Title: Homo sapiens ZNF800 – Zinc finger protein 800

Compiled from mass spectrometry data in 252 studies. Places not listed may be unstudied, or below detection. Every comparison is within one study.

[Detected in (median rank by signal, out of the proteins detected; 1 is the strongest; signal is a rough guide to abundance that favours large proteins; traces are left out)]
- fibroblasts (Homo sapiens with Human betaherpesvirus 5) — #1400 of 6900 (1 study)
- NCI-H929 cells — #1600 of 8500 (1 study)
- THP-1 macrophages (Homo sapiens with Vaccinia virus) — #1700 of 7200 (1 study)
- LM2 cells — #1800 of 7400 (1 study)
- SK-BR-3 cells — #1700 of 5700 (2 studies, 1000 to 2300)
- RC-K8 cells — #2000 of 7800 (1 study)
- NT2 cells — #1200 of 2200 (1 study)
- T-ALL cells — #2300 of 7500 (1 study)
- NALM-6 cells — #2400 of 8100 (1 study)
- myotubes — #1900 of 4800 (1 study)
- MD55A3 cells — #2600 of 7700 (1 study)
- BT-20 cells — #2700 of 8100 (1 study)
- MCF7 and T47D cells — #2600 of 7400 (1 study)
- TIG-3 cells — #2500 of 6700 (1 study)
- OCI-Ly1 cells — #2700 of 7900 (1 study)
- KBM-7 cells — #2700 of 7500 (1 study)
- RCC4 cells — #2600 of 6300 (1 study)
- mesangial cells — #2700 of 6800 (1 study)
- AML cells — #2500 of 6000 (1 study)
- kidney tubular epithelial cells — #3100 of 9200 (1 study)
- pleura — #2400 of 5500 (1 study)
- K029A cells — #2700 of 6600 (1 study)
- THP-1 macrophages — #2800 of 6300 (2 studies, 1800 to 3800)
- N/TERT-1 keratinocytes — #3000 of 6900 (1 study)
- Hs 578T cells — #2700 of 5800 (1 study)
- renal proximal tubular epithelial cells — #3100 of 7500 (1 study)
- iPSC-derived retinal pigment epithelium — #3200 of 7600 (1 study)
- A549 cells (Homo sapiens with Influenza A virus) — #3400 of 8600 (1 study)
- RKO cells — #3100 of 7000 (3 studies, 1900 to 4900)
- proximal tubular epithelial cells — #3000 of 6400 (1 study)
- GP2d cells — #3100 of 6700 (1 study)
- HT-1080 cells — #3500 of 8500 (2 studies, 3300 to 3700)
- renal proximal tubular epithelial cells (Homo sapiens with BK polyomavirus) — #3300 of 7500 (1 study)
- LNCaP AI cells — #3100 of 6700 (1 study)
- NB1 cells — #3100 of 6700 (1 study)
- PANC-1 cells — #3400 of 7800 (3 studies, 2700 to 5300)
- HFFF-TERT fibroblasts (Homo sapiens with human cytomegalovirus) — #3300 of 7300 (1 study)
- JJN-3 cells — #3500 of 8400 (1 study)
- 1BR3-hTERT cells — #3300 of 7400 (1 study)
- testis — #2900 of 5700 (1 study)
- stratum corneum — #2300 of 3500 (1 study)
- MelJuso cells — #2300 of 3400 (1 study)
- mesenchymal stem cells — #3300 of 6900 (2 studies, 1900 to 4800)
- T47D cells — #3000 of 5600 (1 study)
- U937 cells — #3400 of 7300 (1 study)
- CD8+ CAR-T cells — #3200 of 6400 (1 study)
- MDA-MB-231-LM2 cells — #3000 of 5600 (1 study)
- CD4+ T cells — #3600 of 7700 (2 studies, 2900 to 4300)
- TT cells — #3700 of 8100 (1 study)
- WM239A cells — #3500 of 7200 (1 study)
- KYSE-270 cells — #3700 of 8300 (1 study)
- SK-MEL-28 cells — #4300 of 11000 (1 study)
- HEK293T cells — #3500 of 7000 (6 studies, 2100 to 5000)
- 22Rv1 cells — #3100 of 5400 (2 studies, 2300 to 3900)
- iPSC-derived neural cells — #3800 of 8300 (1 study)
- SEM cells — #3800 of 8100 (1 study)
- iPSC-derived microglia — #3400 of 6500 (1 study)
- HL-60 cells — #3200 of 5900 (1 study)
- OV231 cells — #3600 of 7200 (1 study)
- ovarian clear cell carcinoma cells — #3300 of 6100 (1 study)
- MDA-MB-468 cells — #3900 of 8200 (2 studies, 3200 to 4500)
- K562 cells — #3700 of 7500 (6 studies, 2600 to 5300)
- fibroblasts — #3700 of 7300 (3 studies, 2300 to 4700)
- DAOY cells — #3600 of 7000 (1 study)
- HFFF-TERT fibroblasts (Homo sapiens with Human betaherpesvirus 5) — #3600 of 7000 (2 studies, 3200 to 4000)
- 451Lu cells — #2700 of 4000 (1 study)
- MM.1S cells — #3600 of 6900 (2 studies, 2900 to 4300)
- urothelial cells (Homo sapiens with BK polyomavirus) — #3800 of 7500 (1 study)
- transplanted colon organoids — #3600 of 6700 (1 study)
- HMC3 cells — #3900 of 8100 (2 studies, 2800 to 5000)
- SUM159PT cells — #3500 of 6400 (2 studies, 2600 to 4400)
- glioblastoma cells — #3700 of 7200 (1 study)
- fibroblasts (Homo sapiens with Murine respirovirus) — #3800 of 7300 (1 study)
- LGG275 astrocytoma cells — #3200 of 5300 (1 study)
- retinal pigment epithelium — #3700 of 7100 (1 study)
- luminal progenitor cells — #3400 of 5800 (1 study)
- MIA PaCa-2 cells — #3700 of 6800 (5 studies, 1700 to 4700)
- MOLT-4 cells — #3500 of 6100 (1 study)
- SU.86.86 cells — #4000 of 7900 (1 study)
- HT-29 cells — #4000 of 8000 (4 studies, 1100 to 5800)
- NCI-H660 cells — #4400 of 9500 (1 study)
- urothelial cells — #3900 of 7500 (1 study)
- LNCaP cells — #4000 of 7600 (2 studies, 3700 to 4300)
- HFFF-TERT fibroblasts (Homo sapiens with Vaccinia virus) — #3900 of 6900 (2 studies, 3700 to 4100)
- medulloblastoma — #4300 of 8200 (1 study)
- U-87 MG cells — #4200 of 7900 (2 studies, 3700 to 4600)
- PEO1 cells — #3700 of 6300 (1 study)
- medulloblastoma tumor — #4300 of 8300 (1 study)
- low-grade serous ovarian carcinoma cell lines — #3500 of 5500 (1 study)
- HFFF2 cells (Homo sapiens with Human betaherpesvirus 5) — #3900 of 6800 (1 study)
- ARPE-19 cells — #4300 of 8300 (1 study)
- LS180 cells — #5000 of 11000 (1 study)
- prostate cancer cells — #4400 of 8400 (2 studies, 3800 to 4900)
- CD34+ hematopoietic stem/progenitor cells — #4000 of 7000 (1 study)
- HFFF-TERT fibroblasts — #4000 of 6900 (2 studies, 3700 to 4300)
- breast — #3700 of 5900 (1 study)
- BT-474 cells — #4200 of 7700 (2 studies, 2800 to 5700)
- COR-L24 cells — #4400 of 8500 (1 study)
- naive T cells — #3600 of 5400 (1 study)
- U2OS cells — #4700 of 9300 (2 studies, 2900 to 6400)
- MDA-MB-231 cells — #4300 of 7700 (7 studies, 2700 to 6500)
- memory T cells — #3600 of 5500 (1 study)
- tumor — #3900 of 6200 (1 study)
- MCF7 cells — #4400 of 7900 (8 studies, middle half 4000 to 4700)
- peripheral blood mononuclear cells — #3900 of 6300 (3 studies, 3400 to 4200)
- RS4;11 cells — #3800 of 5800 (1 study)
- iPSC-derived astrocytes (Homo sapiens with JC polyomavirus) — #4400 of 7600 (1 study)
- A549 cells (Homo sapiens with Simian adenovirus Y25 with Severe acute respiratory syndrome coronavirus 2) — #4000 of 6400 (1 study)
- metastatic pancreatic ductal adenocarcinoma tumor — #4200 of 7000 (1 study)
- HCT116 cells — #4800 of 9000 (3 studies, 4200 to 5400)
- 1321N1 cells — #5300 of 11000 (1 study)
- H441 cells — #4500 of 7700 (2 studies, 4400 to 4600)
- LS1034 cells — #4500 of 7900 (1 study)
- patient-derived tumoroids — #4200 of 6600 (1 study)
- A549-hACE2 cells (Homo sapiens with Severe acute respiratory syndrome coronavirus 2) — #4200 of 6700 (1 study)
- KCNR cells — #4800 of 8700 (1 study)
- Huh7 cells (Homo sapiens with MERS coronavirus) — #4300 of 6900 (1 study)
- A549-hACE2 cells — #4300 of 6700 (1 study)
- double-positive cells — #4000 of 5800 (1 study)
- bone marrow plasma cells — #4000 of 5900 (1 study)
- hTERT RPE-1 cells — #4600 of 7800 (2 studies, 4100 to 5200)
- neural progenitor cells — #4300 of 6700 (2 studies, 3400 to 5100)
- D283 Med cells — #5100 of 9600 (1 study)
- VL-17A cells — #4100 of 6100 (1 study)
- HAP1 cells — #4500 of 7100 (5 studies, 2500 to 5900)
- HMy2.C1R cells — #4600 of 7700 (1 study)
- SH-SY5Y cells — #4900 of 8400 (9 studies, middle half 4000 to 5000)
- dermal fibroblasts — #4500 of 7200 (2 studies, 3600 to 5400)
- THP-1 cells — #4400 of 6700 (2 studies, 4200 to 4500)
- HaCaT cells — #4300 of 6600 (1 study)
- bone marrow mesenchymal stem cells — #4500 of 7100 (1 study)
- iPSC-derived cardiomyocytes — #5600 of 11000 (1 study)
- PC-3 cells — #4900 of 8300 (2 studies, 4500 to 5200)
- synovial membrane — #4500 of 7000 (1 study)
- A375 cells — #4500 of 7000 (4 studies, 3100 to 5500)
- Huh7 cells — #4700 of 7600 (5 studies, 4000 to 5700)
- Huh7 cells (Homo sapiens with Severe acute respiratory syndrome coronavirus 2) — #4700 of 7600 (1 study)
- PSN1 cells — #5100 of 8900 (1 study)
- SW620 cells — #4800 of 7900 (1 study)
- SK-MEL-2 cells — #4900 of 8000 (1 study)
- HEK293 cells — #4900 of 8200 (8 studies, middle half 4500 to 5500)
- MCF10A cells — #4600 of 7200 (5 studies, 2300 to 5500)
- GAMG cells — #4700 of 7400 (1 study)
- ovarian tumor — #5200 of 8900 (1 study)
- MEL202 R625G-DEG cells — #4900 of 7900 (1 study)
- HFFF2 cells — #4500 of 6700 (1 study)
- A549 cells — #4800 of 7400 (9 studies, middle half 3300 to 5000)
- intestinal organoid monolayers (Homo sapiens with microbial community) — #4400 of 6300 (1 study)
- lymphoma cell lines — #5300 of 9100 (1 study)
- Calu-3 cells (Homo sapiens with Severe acute respiratory syndrome coronavirus 2) — #4800 of 7400 (2 studies, 4400 to 5200)
- HaCaT cells (Homo sapiens with Human alphaherpesvirus 1) — #4500 of 6600 (1 study)
- SNU-423 cells — #4500 of 6600 (1 study)
- colon goblet cells — #4600 of 6800 (1 study)
- colon organoids — #4800 of 7500 (1 study)
- leukemic stem/progenitor cells — #5000 of 7800 (1 study)
- iPSC-derived neuronal cells — #4900 of 7600 (1 study)
- DLD-1 cells — #5500 of 9300 (2 studies, 4700 to 6300)
- Merkel cell carcinoma xenograft tumor (Homo sapiens with Mus musculus) — #5900 of 11000 (1 study)
- osteosarcoma cells — #4800 of 7100 (1 study)
- SW480 cells — #5300 of 8500 (3 studies, 4700 to 5400)
- HepG2 cells — #5100 of 7700 (6 studies, 2100 to 6200)
- giant cell tumor of bone cells — #4900 of 7000 (1 study)
- SaOS-2 cells — #4900 of 7000 (1 study)
- osteoblasts — #4900 of 7100 (1 study)
- T-REx-293 cells — #5500 of 8900 (1 study)
- gastric cancer cell lines — #5100 of 7500 (1 study)
- iPSC-derived dopaminergic neurons — #5600 of 8800 (1 study)
- valve interstitial cells — #5300 of 7600 (1 study)
- mobilized peripheral blood CD34+ cells — #5500 of 8300 (1 study)
- IMR-90 cells — #5600 of 8500 (1 study)
- Jurkat cells — #5600 of 8400 (3 studies, 4000 to 5700)
- foreskin fibroblasts — #5800 of 8800 (1 study)
- mammary xenograft tumor (Homo sapiens with Mus musculus) — #5600 of 8100 (1 study)
- SW1463 cells — #5800 of 8600 (1 study)
- aortic endothelial cells — #5900 of 8600 (1 study)
- brain endothelial cells — #5900 of 8500 (1 study)
- OVCAR-3 cells — #6000 of 8700 (2 studies, 5100 to 6900)
- colorectal tumor — #7000 of 10000 (1 study)

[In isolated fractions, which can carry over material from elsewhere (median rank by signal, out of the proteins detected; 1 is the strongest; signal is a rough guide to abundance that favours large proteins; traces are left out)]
- RPE1 cells, chromatin — #360 of 4600 (1 study)
- H1299 cells, nuclear inclusions — #460 of 3300 (1 study)
- Huh7 cells, nucleus — #670 of 4200 (1 study)
- foreskin fibroblasts, nucleus — #1000 of 4500 (1 study)
- HEK293T cells, microsomes — #1800 of 6400 (1 study)
- engineered vascular tissue, ECM-enriched extract (guanidine) — #2300 of 7800 (1 study)

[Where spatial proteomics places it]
- nucleus — NCI-H1975 cells, NCI-H2009 cells, NCI-H727 cells, HEK293 cells, iNeurons
- chromatin — U2OS cells, A549 cells

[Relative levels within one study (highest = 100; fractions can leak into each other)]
- biliary tract cancer cell lines 100, central nervous system cancer cell lines 89, skin cancer cell lines 88, prostate cancer cell lines 80, down to autonomic ganglia cancer cell lines 45
- SK-BR-3 cells 100, HCC1569 cells 42, LCC2 cells 34, HCC1954 cells 32, down to HCC1937 cells 20
- RKO cells 100, HT-29 cells 71, induced pluripotent stem cells 5
- GIN31 cells 100, GIN28 cells 54, astrocytes 53, GIN8 cells 25

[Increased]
- SARS-CoV-2 infection (24 h) vs mock, in human Calu-3 cells: 1.4× (n=3)
- embryoid body differentiation vs undifferentiated stem cells, in embryoid bodies differentiated from human H9 embryonic stem cells vs human H9 embryonic stem cells: 1.4× (n=3)
- embryoid body differentiation vs undifferentiated stem cells, in embryoid bodies differentiated from human HS980 embryonic stem cells vs human HS980 embryonic stem cells: 1.7× (n=3)
- YRDC knockdown vs control knockdown, both in high threonine medium, in human GSC456 glioblastoma stem cells: 2.3× (n=4)
- COX6B1 knockout vs wild type, in human HEK293 cells: 1.5× (n=3)
- chronic heat stress 39 °C for 1 day vs 37 °C, wild type, in human HEK293T cells: 1.6× (n=3)
- cPDS vs untreated, in human HEK293T cells: 1.6× (n=5)
- 25 µM mitragynine (24 h) vs DMSO vehicle, in human HT-29 colorectal adenocarcinoma cells: 1.7× (n=5)
- 50 µM mitragynine (24 h) vs DMSO vehicle, in human HT-29 colorectal adenocarcinoma cells: 2.6× (n=5)
- day 1 vs day 0 of neuronal differentiation, in H9 human embryonic stem cells differentiating into induced neurons by NGN2 induction: 1.9× (n=2)
- day 2 vs day 0 of neuronal differentiation, in H9 human embryonic stem cells differentiating into induced neurons by NGN2 induction: 2.8× (n=2)
- day 4 vs day 0 of neuronal differentiation, in H9 human embryonic stem cells differentiating into induced neurons by NGN2 induction: 4.7× (n=2)
- day 6 vs day 0 of neuronal differentiation, in H9 human embryonic stem cells differentiating into induced neurons by NGN2 induction: 6.2× (n=2); this study has 3 more such comparisons
- day 60 vs day 5 of maturation, wild type, in human iPSC-derived cardiomyocytes: 4× (n=3)
- day 17 of differentiation vs day 0, in human induced pluripotent stem cells differentiated into keratinocytes in culture: 2.1× (n=5)
- day 5 vs day 3 of doxycycline-induced NGN3 differentiation, in human NGN3-inducible iPSC-derived neurons (NGN3m line) differentiated in culture: quantified only in Day 5 (n=3)
- day 7 of differentiation vs day 0 iPSCs, in human Ff-I01 iPSCs differentiated into hepatocyte-like cells in 2D culture: 3.5× (n=3)
- day 9 of differentiation vs day 0 iPSCs, in human Ff-I01 iPSCs differentiated into hepatocyte-like cells in 2D culture: 2.9× (n=3)
- day 11 of differentiation vs day 0 iPSCs, in human Ff-I01 iPSCs differentiated into hepatocyte-like cells in 2D culture: 4.5× (n=3)
- day 13 of differentiation vs day 0 iPSCs, in human Ff-I01 iPSCs differentiated into hepatocyte-like cells in 2D culture: 6.8× (n=3); this study has 2 more such comparisons
- chronic BRAF-inhibitor resistant vs parental, both DMSO-treated, in human K029A melanoma cells: 1.5× (n=3)
- 10-fold excess cysteine vs complete medium (24 h), in human K562 cells: 1.8× (n=4)
- E14 (1 µM, 18 h) vs DMSO, in human MM.1S multiple myeloma cells: 1.6× (n=4)
- IFN-γ (48 h) vs no IFN-γ, both with negative control siRNA, in human NCI-H1944 lung adenocarcinoma cells: 1.3× (n=3)
- rosiglitazone vs DMSO (8 days), in in vitro differentiated human SGBS adipocytes: 1.9× (n=3)
- 10 µM TBBPA vs DMSO (8 days), in in vitro differentiated human SGBS adipocytes: 1.5× (n=4)
- 10 µM TBBPS vs DMSO (8 days), in in vitro differentiated human SGBS adipocytes: 1.7× (n=4)
- differentiated vs undifferentiated, wild type, in human SH-SY5Y neuroblastoma cells: 2.6× (n=3)
- H2O2 (60 min) vs untreated, in chromatin fraction of human U2OS cells: 2× (n=4)

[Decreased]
- EBV infection (4 days) vs uninfected, in primary B cells isolated from human peripheral blood and cultured: 2.2× (n=3)
- EBV infection (7 days) vs uninfected, in primary B cells isolated from human peripheral blood and cultured: 2.3× (n=3)
- EBV infection (14 days) vs uninfected, in primary B cells isolated from human peripheral blood and cultured: 2.1× (n=3)
- EBV infection (28 days) vs uninfected, in primary B cells isolated from human peripheral blood and cultured: 2.3× (n=3)
- FBL knockdown vs scrambled control, 48 h, in cultured human cells: 1.4× (n=3)
- FBL knockdown vs scrambled control, 96 h, in cultured human cells: 1.7× (n=3)
- E326K GCase overexpression vs empty vector, in human Flp-In T-REx HEK293 cells inducibly expressing V5-FLAG-tagged GCase or empty vector: 1.4× (n=2)
- MFN2-FLAG re-expression vs MFN2 knockout, in human HEK293 cells: 1.6× (n=5)
- hypoxia (1% O2, 1 week) vs normoxia (21% O2), in human HEK293 wild-type cells: 1.7× (n=3)
- Inflachromene (5 days) vs untreated, in proliferative early-passage human IMR90 lung fibroblasts: 1.6× (n=3)
- long-term estrogen-deprived (LTED) cells in their own estrogen-free medium vs parental cells in normal medium, in human MCF7 breast cancer cells: 1.6× (n=3)
- PROTAC 5a1 plus PROTAC 43 (100 nM each, 5 h) vs DMSO, in human MV4-11 leukemia cells: 1.5× (n=4)
- 5 uM brequinar (7 days) vs DMSO, in human PaTu-8902 pancreatic cancer cells: 1.5× (n=3)

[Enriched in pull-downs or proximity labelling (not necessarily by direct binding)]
- anti-SND1 pull-down vs IgG, uninfected cells, in co-immunoprecipitations from human A549-ACE2 cells: 2.3× (n=2)
- SpCas9-Flag pull-down vs negative control pull-down, in anti-FLAG pull-downs from human DU145 cells: 5.2× (n=3)
- HDAC1-FLAG pull-down vs control pull-down, in anti-FLAG pull-downs from human HAP1 cells: quantified only in HDAC1-FLAG (n=3)
- organic solvent extraction followed by Ti4+-IMAC capture vs total cell lysate, in human 293T cells: quantified only in Ti4+-IMAC capture (n=3)
- His6-Max pull-down vs His6-GFP control pull-down, in His6-tagged bait pull-downs on m-IMAC columns from human MCF-7 cell lysate: 4.3× (n=3, technical repeats)
- CXXC1 pull-down vs IgG control, in anti-IgG, anti-CXXC1 and anti-SETD1 immunoprecipitations from human multiple myeloma cells: quantified only in CXXC1 IP (n=4)
- EZH2 ProtA-TurboID vs IgG control, after DMSO, in human NCI-H69 small cell lung cancer cells: 2.1× (n=3)
- anti-SUMO2/3 IP vs control IgG IP, in wild-type cells, in immunoprecipitates from human U2OS cells: quantified only in WT SUMO2/3 IP (n=3)
- anti-SUMO2/3 IP vs control IgG IP, in SENP3 knockout cells, in immunoprecipitates from human U2OS cells: quantified only in KO SUMO2/3 IP (n=3)

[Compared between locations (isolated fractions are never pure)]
- nucleus vs cytosol, resting cells, in Homo sapiens CD4+ T cells: 14× higher (n=3)
- nuclear vs cytoplasmic fraction, mock-infected, in Homo sapiens foreskin fibroblasts: quantified only in Nucleus mock (n=3)
- microsomes vs cell lysate, in human HEK293T cells expressing cleavable epitope-tagged REEP5: 1.5× higher (n=3)
- microsomes vs cell lysate, in human HEK293T cells expressing cleavable epitope-tagged SEC61b: 1.7× higher (n=3)
- HT-29 cells vs iPSCs, in Homo sapiens: 14× higher (n=3)
- hSYN1::dTomato+ neurons vs SOX2::EGFP+ progenitors at day 60, in Homo sapiens: 2.2× lower (n=3)
- RKO cells vs iPSCs, in Homo sapiens: 19× higher (n=3)

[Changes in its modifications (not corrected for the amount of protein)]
- S317 phosphorylation (Q2TB10): 10% serum (10 min) vs untreated, in human BT-474 cells: 2.1× higher (n=4)
- S317 phosphorylation (Q2TB10): 10% serum (10 min) vs untreated, in human cardiac myocytes (HCM) in culture: 17× higher (n=4)
- S317 phosphorylation (Q2TB10): 10% serum (10 min) vs untreated, in human MIA PaCa-2 cells: 5.7× higher (n=4)
- S317 phosphorylation (Q2TB10): 10% serum (10 min) vs untreated, in human ML-1 cells: 6.3× higher (n=4)
- S317 phosphorylation (Q2TB10): cisplatin for 24 h vs untreated, V5 control cells, in human OVCAR5 ovarian cancer cells: 2.7× lower (n=4)
- S317 phosphorylation (Q2TB10): cisplatin for 24 h vs untreated, V5-CT45 cells, in human OVCAR5 ovarian cancer cells: 3.3× lower (n=4)
- S334 phosphorylation (Q2TB10): 10% serum (10 min) vs untreated, in human cardiac myocytes (HCM) in culture: 7.1× lower (n=4)
- S334 phosphorylation (Q2TB10): Salmonella infection (30 min) vs uninfected, in human HCT116 cells: 2.1× lower (n=3)
- S334 phosphorylation (Q2TB10): Salmonella infection (2 h) vs uninfected, in human HCT116 cells: 2× lower (n=3)
- S336 phosphorylation (Q2TB10): hypoxia and glucose deprivation vs normoxia and glucose-replete, in human 5637 bladder cancer cells: 2.1× lower (n=3)
- S336 phosphorylation (Q2TB10): Salmonella infection (30 min) vs uninfected, in human HCT116 cells: 1.9× lower (n=3)
- S336 phosphorylation (Q2TB10): vvDD-IL2 vaccinia virus infection vs mock, in human PANC-1 pancreatic carcinoma cells: 1.7× lower (n=4)
- S336 phosphorylation (Q2TB10): USP7 inhibitor (2 h) vs untreated, in human retinal pigment epithelial cells: 1.7× lower (n=3)
- S336 phosphorylation (Q2TB10): USP7 inhibitor (4 h) vs untreated, in human retinal pigment epithelial cells: 2.6× lower (n=2)
- S336 phosphorylation (Q2TB10): okadaic acid vs untreated, in human retinal pigment epithelial cells: 2.1× lower (n=3)
- S336 phosphorylation (Q2TB10): DYRK1A(WT)-SFB overexpression vs parental, in human RPE-1 retinal pigment epithelial cells: 2.5× lower (n=4)
- S336 phosphorylation (Q2TB10): kinase-dead DYRK1A(K188R)-SFB vs wild-type DYRK1A-SFB overexpression, in human RPE-1 retinal pigment epithelial cells: 2.4× higher (n=4)
- S336 phosphorylation (Q2TB10): insulin (10 nM, 15 min) vs unstimulated, in human SH-SY5Y neuroblastoma cells, serum-starved for 4 h: 2.3× higher (n=5)
- S419 phosphorylation (Q2TB10): additional 10% serum (10 min) vs untreated, in human SU-DHL-4 cells: 12× lower (n=4)
- S422 phosphorylation (Q2TB10): cisplatin for 24 h vs untreated, V5 control cells, in human OVCAR5 ovarian cancer cells: 2.1× higher (n=4)
- S422 phosphorylation (Q2TB10): additional 10% serum (10 min) vs untreated, in human SU-DHL-4 cells: 130× higher (n=4)
- S426 phosphorylation (Q2TB10): 10% serum (10 min) vs untreated, in human cardiac myocytes (HCM) in culture: 4.1× lower (n=4)
- S426 phosphorylation (Q2TB10): 10% serum (10 min) vs untreated, in human HaCaT cells: 2.2× lower (n=4)
- S426 phosphorylation (Q2TB10): cisplatin for 24 h vs untreated, V5 control cells, in human OVCAR5 ovarian cancer cells: 2.8× higher (n=4)
- S426 phosphorylation (Q2TB10): cisplatin for 24 h vs untreated, V5-CT45 cells, in human OVCAR5 ovarian cancer cells: 2.7× lower (n=4)
- S426 phosphorylation (Q2TB10): DYRK1A(WT)-SFB overexpression vs parental, in human RPE-1 retinal pigment epithelial cells: 1.5× lower (n=4)
- S426 phosphorylation (Q2TB10): kinase-dead DYRK1A(K188R)-SFB vs wild-type DYRK1A-SFB overexpression, in human RPE-1 retinal pigment epithelial cells: 1.5× higher (n=4)
- S457 phosphorylation (Q2TB10): 30 min anti-IgM stimulation vs unstimulated, both with DMSO solvent, in human BL-2 Burkitt lymphoma cells: 2.3× lower (n=2)
- S457 phosphorylation (Q2TB10): rapamycin vs DMSO, both with anti-IgM, in human BL-2 Burkitt lymphoma cells: 2.4× higher (n=2)
- S462 phosphorylation (Q2TB10): 30 min anti-IgM stimulation vs unstimulated, both with DMSO solvent, in human BL-2 Burkitt lymphoma cells: 1.6× lower (n=2)
- S462 phosphorylation (Q2TB10): MRTX1257 (24 h) vs DMSO, in human MIA PaCa-2 pancreatic cancer cells: 1.5× lower (n=4)
- S462 phosphorylation (Q2TB10): cisplatin for 24 h vs untreated, V5-CT45 cells, in human OVCAR5 ovarian cancer cells: 2× lower (n=4)
- S462 phosphorylation (Q2TB10): USP7 inhibitor (4 h) vs untreated, in human retinal pigment epithelial cells: 1.3× lower (n=2)
- S462 phosphorylation (Q2TB10): okadaic acid vs untreated, in human retinal pigment epithelial cells: 1.4× lower (n=3)
- S462 phosphorylation (Q2TB10): 4 days vs 0 min of differentiation, in human pluripotent stem cells differentiating into cerebral organoids: 2.1× higher (n=4)
- S462 phosphorylation (Q2TB10): 8 days vs 0 min of differentiation, in human pluripotent stem cells differentiating into cerebral organoids: 3.5× higher (n=4)
- S462 phosphorylation (Q2TB10): MRTX1257 (72 h) vs DMSO, in human SW837 colorectal cancer cells: 1.7× lower (n=4)
- S464 phosphorylation (Q2TB10): DYRK1B-SFB overexpression (doxycycline, 36 h) vs DYRK1B control line, in human RPE1 epithelial cells: 1.3× higher (n=2)
- S595 phosphorylation (Q2TB10): 30 min anti-IgM stimulation vs unstimulated, both with DMSO solvent, in human BL-2 Burkitt lymphoma cells: 2.1× lower (n=2)
- S595 phosphorylation (Q2TB10): activation for 6 h vs unstimulated, in human Jurkat T cells: 32× higher (n=3)
- S595 phosphorylation (Q2TB10): 4 days vs 0 min of differentiation, in human pluripotent stem cells differentiating into cerebral organoids: 1.6× higher (n=4)
- S595 phosphorylation (Q2TB10): 8 days vs 0 min of differentiation, in human pluripotent stem cells differentiating into cerebral organoids: 2.7× higher (n=4)
- S647 phosphorylation (Q2TB10): 30 min anti-IgM stimulation vs unstimulated, both with DMSO solvent, in human BL-2 Burkitt lymphoma cells: 2.2× lower (n=2)
- S647 phosphorylation (Q2TB10): rapamycin vs DMSO, both with anti-IgM, in human BL-2 Burkitt lymphoma cells: 1.9× higher (n=2)
- S647 phosphorylation (Q2TB10): USP7 inhibitor (2 h) vs untreated, in human retinal pigment epithelial cells: 1.3× lower (n=3)
- S647 phosphorylation (Q2TB10): okadaic acid vs untreated, in human retinal pigment epithelial cells: 1.6× lower (n=3)
- S647 phosphorylation (Q2TB10): DYRK1A(WT)-SFB overexpression vs parental, in human RPE-1 retinal pigment epithelial cells: 2× lower (n=4)
- S647 phosphorylation (Q2TB10): kinase-dead DYRK1A(K188R)-SFB vs wild-type DYRK1A-SFB overexpression, in human RPE-1 retinal pigment epithelial cells: 2.1× higher (n=4)
- S647 phosphorylation (Q2TB10): 4 days vs 0 min of differentiation, in human pluripotent stem cells differentiating into cerebral organoids: 1.5× higher (n=4)
- S647 phosphorylation (Q2TB10): 8 days vs 0 min of differentiation, in human pluripotent stem cells differentiating into cerebral organoids: 2.8× higher (n=4)
- T324 phosphorylation (Q2TB10): 10% serum (10 min) vs untreated, in human HepG2 cells: 22× higher (n=4)
- T443 phosphorylation (Q2TB10): vvDD-IL2 vaccinia virus infection vs mock, in human PANC-1 pancreatic carcinoma cells: 1.7× lower (n=4)